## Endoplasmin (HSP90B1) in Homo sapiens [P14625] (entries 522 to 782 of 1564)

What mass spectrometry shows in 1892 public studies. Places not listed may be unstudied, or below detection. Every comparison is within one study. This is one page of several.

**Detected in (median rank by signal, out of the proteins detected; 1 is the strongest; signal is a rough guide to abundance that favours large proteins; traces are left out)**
* synovial membrane [no. 77 of 7000 (1 study)]
* pancreatic ductal adenocarcinoma xenograft (Homo sapiens with Mus musculus) [no. 49 of 2800 (1 study)]
* jejunal enteroids [no. 76 of 6700 (1 study)]
* induced neurons [no. 71 of 5900 (5 studies, 27 to 180)]
* hCMEC/D3 cells [no. 69 of 5500 (2 studies, 51 to 87)]
* D283 Med cells [no. 91 of 9600 (1 study)]
* kidney organoids [no. 58 of 3800 (2 studies, 45 to 71)]
* macrophages [no. 56 of 3600 (2 studies, 54 to 59)]
* brain organoids (Homo sapiens with Oropouche virus) [no. 68 of 5200 (1 study)]
* SK-HEP-1 cells [no. 57 of 3600 (1 study)]
* H1792 cells [no. 51 of 2900 (1 study)]
* SQ20B cells [no. 54 of 3200 (1 study)]
* KM12 cells [no. 70 of 5500 (2 studies, 22 to 120)]
* neural stem cell spheroids [no. 49 of 2600 (1 study)]
* olfactory mucosa [no. 55 of 3300 (1 study)]
* mature monocyte-derived dendritic cells (Homo sapiens with human herpesvirus 2) [no. 59 of 3800 (1 study)]
* SCaBER cells [no. 70 of 5400 (1 study)]
* bronchial epithelial cells [no. 58 of 3600 (2 studies, 55 to 60)]
* LUHMES cells [no. 66 of 4700 (2 studies, 17 to 120)]
* Huh-7 Lunet cells [no. 50 of 2700 (1 study)]
* OMM2.5 cells [no. 56 of 3400 (1 study)]
* CD34+ hematopoietic stem/progenitor cells [no. 81 of 7000 (1 study)]
* OCI cells [no. 52 of 2900 (1 study)]
* IGROV1 cells [no. 70 of 5200 (1 study)]
* K562 cells [no. 75 of 5900 (23 studies, middle half 36 to 130)]
* MKN cells [no. 46 of 2200 (1 study)]
* SUIT-2 cells [no. 47 of 2300 (2 studies)]
* sperm [no. 50 of 2600 (9 studies, middle half 19 to 80)]
* lymphoma cell lines [no. 94 of 9100 (1 study)]
* HGEK-16 gingival keratinocytes (Homo sapiens with Aggregatibacter aphrophilus) [no. 57 of 3300 (1 study)]
* cortical neurons [no. 46 of 2200 (1 study)]
* MDA-MB-415 cells [no. 63 of 4000 (1 study)]
* mature monocyte-derived dendritic cells (Homo sapiens with human herpesvirus 1) [no. 61 of 3800 (1 study)]
* Capan-2 cells [no. 49 of 2400 (3 studies, 48 to 54)]
* JSQ-3 cells [no. 57 of 3300 (1 study)]
* lymph node [no. 45 of 2000 (1 study)]
* RCC4 cells [no. 80 of 6300 (1 study)]
* adipose-derived stem cells [no. 56 of 3100 (1 study)]
* MV4-11 cells [no. 80 of 6300 (6 studies, 27 to 200)]
* small airway [no. 52 of 2600 (1 study)]
* T-REx-293 cells [no. 86 of 7100 (2 studies, 27 to 140)]
* UT-7 cells [no. 78 of 5900 (1 study)]
* HSC-6 cells [no. 58 of 3200 (1 study)]
* paraganglioma [no. 60 of 3500 (1 study)]
* head and neck squamous cell carcinoma tumor [no. 98 of 9200 (1 study)]
* placental villi (Homo sapiens with Zika virus) [no. 58 of 3200 (1 study)]
* pancreatic stroma [no. 46 of 2000 (1 study)]
* MKN45 cells [no. 51 of 2400 (1 study)]
* Huh7 cells (Homo sapiens with Zika virus) [no. 44 of 1800 (1 study)]
* cardiac organoids [no. 75 of 5200 (2 studies, 54 to 96)]
* LS174T cells [no. 72 of 4700 (2 studies, 61 to 82)]
* monocyte-derived mature dendritic cells (Homo sapiens with Human alphaherpesvirus 1) [no. 65 of 3900 (1 study)]
* HGEK-16 gingival keratinocytes (Homo sapiens with Aggregatibacter actinomycetemcomitans) [no. 60 of 3300 (1 study)]
* H460 cells [no. 72 of 4800 (2 studies, 68 to 76)]
* patient-derived tumoroids [no. 85 of 6600 (1 study)]
* SK-BR-3 cells [no. 78 of 5600 (3 studies, 29 to 220)]
* HaCaT cells (Homo sapiens with Human alphaherpesvirus 1) [no. 80 of 5800 (1 study)]
* A549 cells (Homo sapiens with Influenza B virus) [no. 77 of 5300 (1 study)]
* breast tumor [no. 60 of 3200 (9 studies, middle half 58 to 76)]
* Ramos cells [no. 71 of 4500 (5 studies, 40 to 250)]
* RS4;11 cells [no. 81 of 5800 (1 study)]
* HGEK-16 gingival keratinocytes [no. 59 of 3100 (1 study)]
* glioblastoma cells [no. 64 of 3600 (7 studies, 8 to 180)]
* epidermal keratinocytes [no. 58 of 2900 (3 studies, 16 to 210)]
* MCF7 cells [no. 68 of 4100 (38 studies, middle half 37 to 100)]
* olfactory neuroepithelial cells [no. 58 of 2900 (1 study)]
* placental villi [no. 61 of 3200 (1 study)]
* Mast97 cells [no. 100 of 8700 (1 study)]
* Burkitt lymphoma tumor [no. 76 of 4900 (1 study)]
* HGEK-16 gingival keratinocytes (Homo sapiens with Aggregatibacter aphrophilus with Aggregatibacter actinomycetemcomitans) [no. 63 of 3300 (1 study)]
* NT2 cells [no. 86 of 6100 (2 studies, 56 to 120)]
* HT-1080 cells [no. 78 of 5000 (5 studies, 14 to 94)]
* SW48 cells [no. 64 of 3400 (1 study)]
* RPTEC/TERT1 cells [no. 57 of 2700 (1 study)]
* LNCaP-abl cells [no. 48 of 1900 (1 study)]
* MOLM-13 cells [no. 78 of 4800 (4 studies, 29 to 300)]
* skull [no. 73 of 4200 (2 studies, 44 to 100)]
* gingival fibroblasts (Homo sapiens with Human alphaherpesvirus 1) [no. 82 of 5200 (1 study)]
* AML cells [no. 87 of 5800 (4 studies, 54 to 98)]
* ileal surface epithelium [no. 37 of 1100 (1 study)]
* HT-29 cells [no. 96 of 7100 (6 studies, 77 to 260)]
* HEK293T cells [no. 78 of 4700 (50 studies, middle half 48 to 130)]
* colon goblet cells [no. 95 of 6800 (1 study)]
* monocyte-derived mature dendritic cells (Homo sapiens with Human alphaherpesvirus 2) [no. 72 of 3900 (1 study)]
* spleen [no. 66 of 3200 (1 study)]
* SNU-387 cells [no. 93 of 6300 (2 studies, 83 to 100)]
* adrenal gland [no. 93 of 6300 (3 studies, 77 to 130)]
* LM2 cells [no. 100 of 7400 (1 study)]
* ChiPS4 cells [no. 73 of 3900 (1 study)]
* peripheral blood leukocytes [no. 75 of 4100 (1 study)]
* prostate tumor orthograft (Homo sapiens with Mus musculus) [no. 64 of 3000 (1 study)]
* terminal ileum [no. 46 of 1500 (1 study)]
* blood platelets [no. 52 of 1900 (3 studies, 40 to 130)]
* HEK293 Flp-In cells [no. 110 of 8400 (1 study)]
* monocyte-derived mature dendritic cells [no. 74 of 3900 (1 study)]
* HepaRG cells [no. 56 of 2200 (3 studies, 44 to 88)]
* melanoma [no. 100 of 7300 (3 studies, 20 to 190)]
* T cells [no. 73 of 3700 (7 studies, 23 to 210)]
* platelets [no. 67 of 3100 (7 studies, 52 to 110)]
* Hs 766T cells [no. 59 of 2400 (2 studies, 45 to 73)]
* HUVEC-CS cells [no. 94 of 5900 (1 study)]
* EGI-1 cells [no. 93 of 5800 (1 study)]
* PeTa cells [no. 74 of 3700 (1 study)]
* 786-O cells [no. 40 of 1100 (2 studies, 19 to 62)]
* OE19 cells [no. 70 of 3200 (1 study)]
* mitral valve [no. 68 of 3000 (1 study)]
* CHME3 cells [no. 77 of 3800 (1 study)]
* pluripotent stem cell-derived neurons [no. 80 of 4100 (1 study)]
* BEAS-2B cells [no. 63 of 2500 (3 studies, 48 to 98)]
* KCNR cells [no. 120 of 8700 (1 study)]
* NUGC cells [no. 60 of 2200 (1 study)]
* adipose tissue mast cells [no. 69 of 3000 (1 study)]
* cortical plate [no. 65 of 2600 (1 study)]
* skull bone marrow [no. 85 of 4300 (1 study)]
* HPAC cells [no. 64 of 2400 (3 studies, 52 to 82)]
* MAST109 cells [no. 120 of 8700 (1 study)]
* ABC-1 cells [no. 76 of 3300 (1 study)]
* thoracic aorta [no. 110 of 6800 (1 study)]
* diffuse intrinsic pontine glioma cells [no. 68 of 2600 (1 study)]
* embryo [no. 46 of 1200 (1 study)]
* iPSC-derived dopaminergic neurons [no. 120 of 8800 (1 study)]
* JeKo-1 cells [no. 100 of 5500 (1 study)]
* HFE cells [no. 55 of 1700 (1 study)]
* iPSC-derived midbrain dopaminergic neurons [no. 110 of 6800 (2 studies, 23 to 200)]
* OCI-Ly1 cells [no. 120 of 7900 (1 study)]
* NCM460 cells [no. 50 of 1300 (1 study)]
* intervertebral disc (Homo sapiens with Mycobacterium tuberculosis) [no. 51 of 1400 (1 study)]
* skin mast cells [no. 74 of 2900 (1 study)]
* T24 cells [no. 75 of 3000 (3 studies, 32 to 110)]
* urinary bladder [no. 76 of 3100 (2 studies, 7 to 140)]
* MEG-01 cells [no. 120 of 7300 (2 studies, 72 to 160)]
* SW480 and SW620 cells [no. 84 of 3700 (1 study)]
* hepatocyte spheroids [no. 79 of 3200 (3 studies, 44 to 120)]
* esophageal epithelium [no. 70 of 2500 (1 study)]
* fibroblastic foci [no. 63 of 2000 (2 studies, 46 to 80)]
* RKO cells [no. 110 of 5600 (8 studies, middle half 39 to 140)]
* HMC3 cells [no. 130 of 8100 (2 studies, 61 to 200)]
* NBL-S cells [no. 90 of 3900 (1 study)]
* prostate [no. 73 of 2500 (5 studies, 19 to 160)]
* hematopoietic stem cells [no. 86 of 3500 (1 study)]
* endometrium [no. 93 of 4000 (1 study)]
* iris [no. 78 of 2800 (1 study)]
* KURAMOCHI cells [no. 110 of 5100 (1 study)]
* semen [no. 40 of 720 (1 study)]
* oral squamous cell carcinoma [no. 100 of 4600 (1 study)]
* MUTZ-3 cells [no. 98 of 4200 (1 study)]
* CaOV3 cells [no. 110 of 5000 (1 study)]
* telencephalic organoids [no. 120 of 5900 (1 study)]
* SiHa cells [no. 58 of 1400 (1 study)]
* MDA-MB-436 cells [no. 62 of 1600 (1 study)]
* colon organoids [no. 89 of 3300 (3 studies, 21 to 130)]
* organotypic epidermis [no. 130 of 6700 (1 study)]
* thyroid [no. 68 of 1900 (3 studies, 41 to 75)]
* CD4+CCR6+ T cells [no. 110 of 5000 (1 study)]
* PANC-1 cells [no. 95 of 3800 (10 studies, middle half 68 to 130)]
* activated CD4+ T cells [no. 91 of 3400 (1 study)]
* pancreatic ductal adenocarcinoma cells [no. 59 of 1400 (1 study)]
* HFE145 cells [no. 76 of 2400 (1 study)]
* SK-MEL-147 cells [no. 140 of 8000 (1 study)]
* breast lobules [no. 47 of 900 (1 study)]
* CD8+ T cells [no. 72 of 2100 (5 studies, 38 to 160)]
* adrenal medulla [no. 78 of 2400 (1 study)]
* transplanted colon organoids [no. 110 of 4700 (1 study)]
* triple-negative breast cancer cells [no. 76 of 2300 (1 study)]
* MFM223 and MDA-MB-231 cells [no. 130 of 6900 (1 study)]
* cartilage [no. 40 of 620 (1 study)]
* intracellular in epithelial cells (Pseudomonas aeruginosa with Homo sapiens) [no. 100 of 4200 (1 study)]
* NCI-H2030 cells [no. 120 of 5600 (2 studies, 110 to 130)]
* Caki-1 cells [no. 66 of 1700 (2 studies, 24 to 110)]
* intermediate monocytes [no. 100 of 4100 (1 study)]
* NIH:OVCAR-3 cells [no. 110 of 4900 (1 study)]
* MSTO-211H spheroids [no. 31 of 360 (1 study)]
* NCH82 cells [no. 83 of 2600 (1 study)]
* differentiated SH-SY5Y cells [no. 60 of 1300 (1 study)]
* jejunal mucosa [no. 130 of 6400 (1 study)]
* HD-MB03 cells [no. 110 of 4300 (2 studies)]
* pancreatic tumor stroma [no. 73 of 1900 (1 study)]
* hippocampal graft (Homo sapiens with Mus musculus) [no. 150 of 7600 (1 study)]
* premotor cortex [no. 100 of 3700 (1 study)]
* colon submucosa/wall [no. 93 of 3000 (1 study)]
* infrarenal aorta [no. 82 of 2300 (1 study)]
* TIG-3 cells [no. 140 of 6700 (1 study)]
* tubulointerstitium [no. 61 of 1300 (1 study)]
* HCT-15 cells [no. 130 of 5900 (2 studies, 10 to 250)]
* Jurkat cells [no. 130 of 5600 (19 studies, middle half 82 to 180)]
* oral squamous cell carcinoma tissue [no. 71 of 1700 (1 study)]
* IMR-32 cells [no. 98 of 3200 (1 study)]
* naive B cells [no. 100 of 3300 (2 studies, 90 to 110)]
* WaGa cells (Homo sapiens with Merkel cell polyomavirus) [no. 110 of 4200 (1 study)]
* gastric tumor tissue immune cells [no. 72 of 1600 (1 study)]
* leukemic stem/progenitor cells [no. 160 of 7800 (1 study)]
* breast [no. 92 of 2600 (5 studies, 69 to 160)]
* epiretinal membrane [no. 61 of 1200 (1 study)]
* ES-2 cells [no. 120 of 4800 (1 study)]
* carotid atherosclerotic plaque [no. 99 of 3000 (2 studies, 51 to 150)]
* iPSC-derived neural stem cells (Homo sapiens with Dengue virus) [no. 70 of 1500 (1 study)]
* BLM cells [no. 160 of 7700 (1 study)]
* HEK293T cells (Homo sapiens with Severe acute respiratory syndrome coronavirus 2) [no. 130 of 5200 (1 study)]
* lung alveoli [no. 75 of 1700 (1 study)]
* A549-ACE2 cells (Homo sapiens with Severe acute respiratory syndrome-related coronavirus) [no. 140 of 5700 (1 study)]
* gastric tumor stroma [no. 72 of 1500 (1 study)]
* circulating osteoprogenitor cells [no. 98 of 2900 (1 study)]
* meningioma [no. 60 of 1100 (3 studies, 26 to 96)]
* imBMEP-A cells [no. 110 of 3500 (1 study)]
* PANC-1 and stellate cell co-culture [no. 89 of 2200 (1 study)]
* lung [no. 110 of 3100 (11 studies, middle half 48 to 120)]
* NCI-H1975 cells [no. 140 of 5500 (2 studies, 70 to 210)]
* SEM cells [no. 170 of 8100 (1 study)]
* AML blasts [no. 150 of 5800 (2 studies, 41 to 250)]
* esophagus [no. 100 of 2800 (6 studies, 39 to 260)]
* alveolar type 2 epithelial cells [no. 99 of 2600 (1 study)]
* teratoma [no. 120 of 3400 (1 study)]
* HaCaT cells [no. 92 of 2200 (10 studies, middle half 67 to 100)]
* bile duct [no. 100 of 2800 (2 studies, 58 to 150)]
* kidney [no. 100 of 2700 (10 studies, middle half 84 to 140)]
* iPSC-derived neural stem cells (Homo sapiens with Zika virus) [no. 78 of 1500 (1 study)]
* gastric tumor tissue [no. 78 of 1500 (1 study)]
* NLF cells [no. 120 of 3600 (1 study)]
* SK-MEL-239 cells [no. 140 of 4700 (1 study)]
* subcutaneous adipose tissue [no. 110 of 3100 (4 studies, 95 to 140)]
* SK-N-BE(2)-C cells [no. 140 of 4700 (1 study)]
* LN-229 cells [no. 92 of 2000 (2 studies, 16 to 170)]
* rectal cancer [no. 130 of 4000 (1 study)]
* amnion [no. 96 of 2100 (1 study)]
* Caki-2 cells [no. 63 of 910 (1 study)]
* BT-474 cells [no. 160 of 5800 (4 studies, 43 to 250)]
* menstrual blood-derived mesenchymal stem cells [no. 75 of 1300 (1 study)]
* right atrium [no. 150 of 5200 (2 studies, 120 to 180)]
* HCA2 fibroblasts [no. 94 of 2000 (1 study)]
* neutrophils [no. 120 of 3100 (4 studies, 87 to 260)]
* air-liquid interface bronchial epithelial cultures (Homo sapiens with Rhinovirus C) [no. 93 of 1900 (1 study)]
* glomerulus [no. 82 of 1400 (5 studies, 61 to 160)]
* dorsolateral prefrontal cortex [no. 120 of 2800 (1 study)]
* OV81.2 cells [no. 180 of 7200 (1 study)]
* colon cancer cells [no. 170 of 6100 (1 study)]
* C-33 A cells [no. 81 of 1400 (1 study)]
* iPSC-derived neural stem cells [no. 85 of 1500 (1 study)]
* B cells [no. 120 of 2900 (3 studies, 71 to 310)]
* visceral adipose tissue [no. 110 of 2300 (3 studies, 86 to 130)]
* ovary [no. 140 of 3600 (2 studies, 59 to 220)]
* double-positive cells [no. 170 of 5800 (1 study)]
* jejunal enterocytes [no. 180 of 6200 (1 study)]
* duodenum [no. 84 of 1300 (2 studies, 65 to 100)]
* lung airway cells [no. 89 of 1500 (1 study)]
* meninges [no. 120 of 2800 (2 studies, 90 to 150)]
* anterior lens capsule [no. 170 of 5500 (1 study)]
* alveoli [no. 87 of 1400 (1 study)]
* HMEC-1 cells [no. 140 of 3300 (1 study)]
* Huh1 cells [no. 180 of 5900 (2 studies, 74 to 290)]
* thymus [no. 140 of 3100 (1 study)]
* CA1 region of hippocampus [no. 180 of 5300 (1 study)]
* small intestine epithelium [no. 75 of 890 (1 study)]
* IMR-90 cells [no. 220 of 7500 (1 study)]
* neurons [no. 190 of 5800 (1 study)]
* tonsil [no. 150 of 3600 (2 studies, 83 to 220)]
* induced regulatory T cells [no. 160 of 3500 (1 study)]
* dental pulp [no. 78 of 870 (1 study)]
* high-grade glioma [no. 160 of 3500 (2 studies, 130 to 180)]
* mobilized peripheral blood CD34+ cells [no. 250 of 8300 (1 study)]
* H1975 cells [no. 150 of 3000 (1 study)]
* intestine [no. 130 of 2400 (2 studies, 110 to 160)]